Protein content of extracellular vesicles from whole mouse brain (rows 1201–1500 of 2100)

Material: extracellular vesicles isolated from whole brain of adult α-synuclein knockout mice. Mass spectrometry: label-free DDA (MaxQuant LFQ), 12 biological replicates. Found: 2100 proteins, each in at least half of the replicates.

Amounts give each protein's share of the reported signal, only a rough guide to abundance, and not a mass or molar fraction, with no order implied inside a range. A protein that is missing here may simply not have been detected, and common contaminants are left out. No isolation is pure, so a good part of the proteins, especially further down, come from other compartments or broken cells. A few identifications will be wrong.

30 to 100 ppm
Abca2 [P41234]: usual location: endosome membrane and lysosome
Abcg2 [Q7TMS5]: usual location: cell membrane and apical cell membrane
Abi2 [P62484]: usual location: cell projection and lamellipodium
Acot1/Acot2/Acot6/… [O55137]: usual location: cytoplasm and cytosol
Acsf2 [Q8VCW8]: usual location: mitochondrion
Acsl6 [Q91WC3]: usual location: mitochondrion and peroxisome
Actr3b [Q641P0]: usual location: cytoplasm and cytoskeleton
Adam10 [O35598]: usual location: cell membrane and Golgi
Adsl [P54822]
Agap3 [Q8VHH5]: usual location: cytoplasm
Aifm1 [Q9Z0X1]: usual location: mitochondrion and cytoplasm
Aifm3 [Q3TY86]: usual location: mitochondrion
Akr7a2 [Q8CG76]: usual location: mitochondrion and Golgi
Alad [P10518]: usual location: cytoplasm and cytosol
Aldh3a2 [P47740]: usual location: membrane and microsome membrane
Ampd2 [Q9DBT5]
Ankh [Q9JHZ2]: usual location: cell membrane
Anxa4 [P97429]: usual location: zymogen granule membrane
Arf5 [P84084]: usual location: Golgi and cytoplasm
Arl3 [Q9WUL7]: usual location: Golgi and cytoplasm
Arpc5 [Q9CPW4]: usual location: cytoplasm and cytoskeleton
Asph [Q8BSY0]: usual location: endoplasmic reticulum and sarcoplasmic reticulum membrane
Atg7 [Q9D906]: usual location: cytoplasm and preautophagosomal structure
Atp5f1c [Q91VR2]: usual location: mitochondrion
Bace1 [P56818]: usual location: cell membrane and Golgi
Bphl [Q8R164]: usual location: mitochondrion
Bpnt2 [Q80V26]: usual location: Golgi
Bri3bp [Q8BXV2]: usual location: mitochondrion
Brsk2 [Q69Z98]: usual location: cytoplasm and cytoskeleton
Bscl2 [Q9Z2E9]: usual location: endoplasmic reticulum and lipid droplet
Ca3 [P16015]: usual location: cytoplasm
Cacna1e [Q61290]: usual location: membrane
Camk2d [Q6PHZ2]: usual location: cell membrane and sarcolemma
Camk2g [Q923T9]: usual location: sarcoplasmic reticulum membrane
Camk4 [P08414]: usual location: cytoplasm and nucleus
Cdc37 [Q61081]: usual location: cytoplasm
Cdh11 [P55288]: usual location: cell membrane
Cdipt [Q8VDP6]: usual location: endoplasmic reticulum and cell membrane
Clcc1 [Q99LI2]: usual location: endoplasmic reticulum
Clptm1l [Q8BXA5]: usual location: endoplasmic reticulum
Cmas [Q99KK2]: usual location: nucleus
Cnr1 [P47746]: usual location: cell membrane and mitochondrion
Cntnap4 [Q99P47]: usual location: presynaptic cell membrane
Cops8 [Q8VBV7]: usual location: cytoplasm and nucleus
Cpne2 [P59108]: usual location: cytoplasm and nucleus
Cryz [P47199]: usual location: cytoplasm
Csnk1g2/Csnk1g3/Csnk1g1 [Q8BVP5]: usual location: cytoplasm and cell cortex
Csnk2a2 [O54833]: usual location: nucleus and cytoplasm
Csnk2b [P67871]: usual location: nucleus
Cstb [Q62426]: usual location: cytoplasm
Ctbp1 [O88712]: usual location: cytoplasm and nucleus
Ctnna1 [P26231]: usual location: cytoplasm and cytoskeleton
Cyb5a [P56395]: usual location: endoplasmic reticulum and microsome membrane
Cyfip1 [Q7TMB8]: usual location: cytoplasm and perinuclear region
Dbnl [Q62418]: usual location: cytoplasm and cytoskeleton
Ddah2 [Q99LD8]: usual location: cytoplasm and mitochondrion
Ddc [O88533]
Ddx3x/D1Pas1 [Q62167]: usual location: cell membrane and nucleus
Dgkb [Q6NS52]: usual location: postsynaptic cell membrane and cell membrane
Diras1 [Q91Z61]: usual location: cell membrane
Dkk3 [Q9QUN9]: usual location: secreted
Dlat [Q8BMF4]: usual location: mitochondrion
Dlst [Q9D2G2]: usual location: mitochondrion and nucleus
Dnaja1 [P63037]: usual location: membrane and cytoplasm
Dnaja2 [Q9QYJ0]: usual location: membrane
Dpy19l1 [A6X919]: usual location: endoplasmic reticulum
Dtd1 [Q9DD18]: usual location: nucleus and cytoplasm
Dynlrb1 [P62627]: usual location: cytoplasm and cytoskeleton
Dynlt3 [P56387]: usual location: nucleus and cytoplasm
Ebp [P70245]: usual location: endoplasmic reticulum and nucleus
Echdc1 [Q9D9V3]: usual location: cytoplasm and cytosol
Eef1b [O70251]
Eef1d [P57776]: usual location: nucleus
Eif4a1 [P60843]: usual location: cytoplasm and perinuclear region
Elfn2 [Q68FM6]: usual location: membrane
Eloc [P83940]: usual location: nucleus
Emc10 [Q3TAS6]: usual location: secreted and endoplasmic reticulum
Enpp5 [Q9EQG7]: usual location: secreted and membrane
Entpd5 [Q9WUZ9]: usual location: endoplasmic reticulum and secreted
Ephx1 [Q9D379]: usual location: microsome membrane and endoplasmic reticulum
Ephx2 [P34914]: usual location: cytoplasm and peroxisome
Epn1 [Q80VP1]: usual location: cytoplasm and cell membrane
Eprs1 [Q8CGC7]: usual location: cytoplasm and cytosol
Ermn [Q5EBJ4]: usual location: cytoplasm and cytoskeleton
F3 [P20352]: usual location: membrane
Fbxl16 [A2RT62]
Fbxo41 [Q6NS60]
Fermt2 [Q8CIB5]: usual location: cytoplasm and cell cortex
Fgf12 [P61329]: usual location: nucleus
Gabra3 [P26049]: usual location: postsynaptic cell membrane and cell membrane
Gabrb1 [P50571]: usual location: postsynaptic cell membrane and cell membrane
Galnt16 [Q9JJ61]: usual location: Golgi
Galnt2 [Q6PB93]: usual location: Golgi and secreted
Gas7 [Q60780]: usual location: cytoplasm
Gclc [P97494]
Gfra2 [O08842]: usual location: cell membrane
Ggct [Q9D7X8]
Glrx3 [Q9CQM9]: usual location: cytoplasm and cytosol
Gnb4 [P29387]
Gng7 [Q61016]: usual location: cell membrane
Gnl1 [P36916]
Gnpda1 [O88958]: usual location: cytoplasm
Gpc4 [P51655]: usual location: cell membrane and secreted
Grik2 [P39087]: usual location: cell membrane and postsynaptic cell membrane
Grik3 [B1AS29]: usual location: cell membrane and postsynaptic cell membrane
Grin2a [P35436]: usual location: cell projection and dendritic spine
Gsn [P13020]: usual location: cytoplasm and cytoskeleton
Gspt1/Gspt2 [Q8R050]
Gstz1 [Q9WVL0]: usual location: cytoplasm
Guk1 [Q64520]: usual location: photoreceptor inner segment and cytoplasm
H3-3a/H3c2/H3c1/… [P84244]: usual location: nucleus and chromosome
Hdgf [P51859]: usual location: nucleus and cytoplasm
Hdhd2 [Q3UGR5]
Hibadh [Q99L13]: usual location: mitochondrion
Hmgcs1 [Q8JZK9]: usual location: cytoplasm
Hnrnpa2b1 [O88569]: usual location: nucleus and nucleoplasm
Hnrnph1 [O35737]: usual location: nucleus and nucleoplasm
Ipo9 [Q91YE6]: usual location: cytoplasm and nucleus
Iqsec1 [Q8R0S2]: usual location: cytoplasm and nucleus
Isyna1 [Q9JHU9]: usual location: cytoplasm
Itgb1 [P09055]: usual location: cell membrane and cell projection
Kcnd2 [Q9Z0V2]: usual location: cell membrane and cell projection
Kcnip4 [Q6PHZ8]: usual location: cell membrane and cytoplasm
Kcnj10 [Q9JM63]: usual location: membrane and basolateral cell membrane
Kif1a [P33173]: usual location: cytoplasm and cytoskeleton
Kif2a [P28740]: usual location: cytoplasm and cytoskeleton
Kif5b [Q61768]: usual location: cytoplasm and cytoskeleton
Lcmt1 [A2RTH5]
Lrrc4b [P0C192]: usual location: membrane and presynaptic cell membrane
Lrrc8a [Q80WG5]: usual location: cell membrane and lysosome
Lrrn1 [Q61809]: usual location: membrane
Lynx1 [P0DP60]: usual location: cell membrane and cell projection
Madd [Q80U28]: usual location: cell membrane and cytoplasm
Magt1 [Q9CQY5]: usual location: cell membrane and endoplasmic reticulum
Mal2 [Q8BI08]: usual location: cell membrane and apical cell membrane
Man2a2 [Q8BRK9]: usual location: Golgi
Map2k4 [P47809]: usual location: cytoplasm and nucleus
Mapk10 [Q61831]: usual location: cytoplasm and membrane
Mat2b [Q99LB6]
Mdga2 [P60755]: usual location: cell membrane
Mink1 [Q9JM52]: usual location: cytoplasm and postsynaptic density
Mob4 [Q6PEB6]: usual location: cytoplasm and perinuclear region
Mpdu1 [Q9R0Q9]: usual location: membrane
Mpi [Q924M7]: usual location: cytoplasm
Mtch2 [Q791V5]: usual location: mitochondrion
Mtor [Q9JLN9]: usual location: lysosome and endoplasmic reticulum
Myh9 [Q8VDD5]: usual location: cytoplasm and cytoskeleton
Myl12b/Myl9 [Q3THE2]
Myo5a [Q99104]
Myorg [Q69ZQ1]: usual location: nucleus and endoplasmic reticulum
Nae1 [Q8VBW6]: usual location: cell membrane
Nap1l1 [P28656]: usual location: nucleus and cytoplasm
Ncl [P09405]: usual location: nucleus and nucleolus
Ndufb7 [Q9CR61]: usual location: mitochondrion
Ndufs2 [Q91WD5]: usual location: mitochondrion
Ndufs3 [Q9DCT2]: usual location: mitochondrion
Nedd4 [P46935]: usual location: cytoplasm and nucleus
Nenf [Q9CQ45]: usual location: secreted and extracellular space
Nf1 [Q04690]: usual location: nucleus and nucleolus
Nipa1 [Q8BHK1]: usual location: cell membrane and early endosome
Nlgn1 [Q99K10]: usual location: cell membrane and postsynaptic density
Nol3 [Q9D1X0]: usual location: cytoplasm and mitochondrion
Nt5e [Q61503]: usual location: cell membrane
Ntrk3 [Q6VNS1]: usual location: membrane
Oat [P29758]: usual location: mitochondrion
Osbpl1a [Q91XL9]: usual location: late endosome
P2ry12 [Q9CPV9]: usual location: cell membrane
Pabpc1 [P29341]: usual location: cytoplasm and stress granule
Padi2 [Q08642]: usual location: cytoplasm
Paics [Q9DCL9]
Pcdh10 [Q6P0A6]
Pcyt2 [Q922E4]
Pdha1 [P35486]: usual location: mitochondrion
Pef1 [Q8BFY6]: usual location: cytoplasm and endoplasmic reticulum
Pepd [Q11136]
Phpt1 [Q9DAK9]: usual location: cytoplasm
Pip4k2a [O70172]: usual location: cell membrane and nucleus
Pitpnc1 [Q8K4R4]: usual location: cytoplasm and nucleus
Plaa [P27612]: usual location: nucleus and cytoplasm
Plscr3 [Q9JIZ9]: usual location: mitochondrion and nucleus
Plxdc2 [Q9DC11]: usual location: membrane
Pmm1 [O35621]: usual location: cytoplasm
Ppa2 [Q91VM9]: usual location: mitochondrion
Ppp1r1b [Q60829]: usual location: cytoplasm
Ppt1 [O88531]: usual location: lysosome and secreted
Prmt8 [Q6PAK3]: usual location: cell membrane
Prpsap2 [Q8R574]
Prrt1 [O35449]: usual location: cell membrane and synapse
Psmc1 [P62192]: usual location: cytoplasm and nucleus
Psmc6 [P62334]: usual location: cytoplasm and nucleus
Psmd5 [Q8BJY1]
Psmd7 [P26516]
Psmd8 [Q9CX56]
Rab12 [P35283]: usual location: recycling endosome membrane and lysosome
Rab23 [P35288]: usual location: cell membrane and cytoplasm
Rab33a [P97950]: usual location: cell membrane
Rab39b [Q8BHC1]: usual location: cell membrane and cytoplasmic vesicle membrane
Rap1a [P62835]: usual location: cell membrane and cell junction
Rap1gap2 [Q5SVL6]: usual location: cytoplasm
Rars1 [Q9D0I9]: usual location: cytoplasm and cytosol
Rdx [P26043]: usual location: cell membrane and cytoplasm
Rgs7bp [Q8BQP9]: usual location: nucleus and cytoplasm
Rnf14 [Q9JI90]: usual location: cytoplasm and nucleus
Rp2 [Q9EPK2]: usual location: cell membrane and cell projection
Rps3 [P62908]: usual location: cytoplasm and nucleus
Rpsa [P14206]: usual location: cell membrane and cytoplasm
Rras2 [P62071]: usual location: cell membrane and Golgi
Rtcb [Q99LF4]: usual location: nucleus and cytoplasm
S100a13 [P97352]: usual location: cytoplasm and secreted
S100b [P50114]: usual location: cytoplasm and nucleus
Sacm1l [Q9EP69]: usual location: endoplasmic reticulum and Golgi
Saraf [Q8R3Q0]: usual location: endoplasmic reticulum
Scamp1 [Q8K021]: usual location: Golgi and recycling endosome membrane
Scn3b [Q8BHK2]: usual location: cell membrane
Scp2 [P32020]: usual location: cytoplasm and peroxisome
Scrn3 [Q3TMH2]
Sdf2 [Q9DCT5]: usual location: secreted
Sdhb [Q9CQA3]: usual location: mitochondrion
Sdhc [Q9CZB0]: usual location: mitochondrion
Sec11a [Q9R0P6]: usual location: endoplasmic reticulum
Sec14l2 [Q99J08]: usual location: cytoplasm and nucleus
Sec31a [Q3UPL0]: usual location: cytoplasm and cytoplasmic vesicle
Selenof [Q9ERR7]: usual location: endoplasmic reticulum
Selenot [P62342]: usual location: endoplasmic reticulum
Sema4a [Q62178]: usual location: cell membrane
Sema4d [O09126]: usual location: cell membrane
Septin4 [P28661]: usual location: cytoplasm and cell projection
Serpina3k [P07759]: usual location: secreted
Serpini1 [O35684]: usual location: secreted and cytoplasmic vesicle
Sez6 [Q7TSK2]: usual location: cell membrane and cell projection
Sgip1 [Q8VD37]: usual location: membrane and clathrin-coated pit
Sh3bgrl [Q9JJU8]: usual location: cytoplasm and cytosol
Slc12a6 [Q924N4]: usual location: cell membrane and basolateral cell membrane
Slc22a23 [Q3UHH2]: usual location: membrane
Slc25a22 [Q9D6M3]: usual location: mitochondrion
Slc30a1 [Q60738]: usual location: cell membrane and basolateral cell membrane
Slc30a3 [P97441]: usual location: cytoplasmic vesicle and secretory vesicle
Slc39a12 [Q5FWH7]: usual location: membrane
Slc9a7 [Q8BLV3]: usual location: Golgi and recycling endosome membrane
Snap47 [Q8R570]: usual location: endomembrane system and cytoplasm
Snx12 [O70493]: usual location: membrane
Snx2 [Q9CWK8]: usual location: early endosome membrane and cell projection
Snx27 [Q3UHD6]: usual location: early endosome membrane and cytoplasm
Sorcs3 [Q8VI51]: usual location: cell membrane and synaptic cell membrane
Sord [Q64442]: usual location: mitochondrion and cell projection
Spcs3 [Q6ZWQ7]: usual location: endoplasmic reticulum
Stk39 [Q9Z1W9]: usual location: cytoplasm and nucleus
Stx12 [Q9ER00]: usual location: endosome membrane and Golgi
Stx7 [O70439]: usual location: early endosome membrane
Stxbp3 [Q60770]: usual location: cytoplasm and cytosol
Syngap1 [F6SEU4]: usual location: membrane and synapse
Syt3 [O35681]: usual location: cell membrane and cytoplasmic vesicle
Tars1 [Q9D0R2]: usual location: cytoplasm
Tbcb [Q9D1E6]: usual location: cytoplasm and cytoskeleton
Tenm1 [Q9WTS4]: usual location: cell membrane and cytoplasm
Tenm2 [Q9WTS5]: usual location: cell membrane and presynaptic cell membrane
Tfg [Q9Z1A1]
Them6 [Q80ZW2]: usual location: secreted
Tiprl [Q8BH58]: usual location: cytoplasm
Tln2 [Q71LX4]: usual location: cytoplasm and cell junction
Tmem181a [Q3U3W2]
Tmppe [D3Z286]
Tom1l2 [Q5SRX1]
Tomm40 [Q9QYA2]: usual location: mitochondrion
Tor1a [Q9ER39]: usual location: endoplasmic reticulum and nucleus
Tprg1l [Q9DBS2]: usual location: cytoplasmic vesicle and secretory vesicle
Trim3 [Q9R1R2]: usual location: cytoplasm and early endosome
Tspan2 [Q922J6]: usual location: membrane
Ttyh3 [Q6P5F7]: usual location: cell membrane
Twf1 [Q91YR1]: usual location: cytoplasm and cytoskeleton
Uba3 [Q8C878]
Ube2k [P61087]: usual location: cytoplasm
Ubqln2 [Q9QZM0]: usual location: cytoplasm and nucleus
Uchl3/Uchl4 [Q9JKB1]: usual location: cytoplasm
Ugt8 [Q64676]: usual location: membrane and endoplasmic reticulum
Uqcrb [Q9D855]: usual location: mitochondrion
Uso1 [Q9Z1Z0]: usual location: cytoplasm and cytosol
Vars1 [Q9Z1Q9]
Vat1 [Q62465]: usual location: cytoplasm and mitochondrion
Vldlr [P98156]: usual location: membrane and clathrin-coated pit
Vps29 [Q9QZ88]: usual location: cytoplasm and membrane
Wdr13 [Q91V09]: usual location: nucleus
Xpnpep1 [Q6P1B1]: usual location: cytoplasm and cytosol

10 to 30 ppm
Adss1 [P28650]: usual location: cytoplasm and membrane
Ak4 [Q9WUR9]: usual location: mitochondrion
Cdh10 [P70408]: usual location: cell membrane
Chp1 [P61022]: usual location: nucleus and cytoplasm
Cntn4 [Q69Z26]: usual location: cell membrane and secreted
Crocc [Q8CJ40]: usual location: cytoplasm and cytoskeleton
Dag1 [Q62165]: usual location: secreted and extracellular space
Eif4g1 [Q6NZJ6]: usual location: cytoplasm and nucleus
Get3 [O54984]: usual location: cytoplasm and endoplasmic reticulum
Hnrnpd [Q60668]: usual location: nucleus and cytoplasm
Mgst3 [Q9CPU4]: usual location: mitochondrion
Rab27b [Q99P58]: usual location: membrane and late endosome
Rasa3 [Q60790]
Sgta [Q8BJU0]: usual location: cytoplasm and nucleus
Srm [Q64674]
Tmem132a [Q922P8]: usual location: Golgi and endoplasmic reticulum
Vim [P20152]: usual location: cytoplasm and cytoskeleton